Chlorocebus sabaeus BICD cargo adaptor 2 (BICD2) [A0A0D9R4A5]

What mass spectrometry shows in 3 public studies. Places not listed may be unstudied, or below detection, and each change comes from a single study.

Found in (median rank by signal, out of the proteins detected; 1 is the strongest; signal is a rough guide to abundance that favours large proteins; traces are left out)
- Vero E6 cells | no. 1300 of 5100 (2 studies, 880 to 1800)
- Vero E6 cells (Chlorocebus sabaeus with Severe acute respiratory syndrome coronavirus 2) | no. 1400 of 5200 (2 studies, 1100 to 1700)
- COS-7 cells | no. 2900 of 7900 (1 study)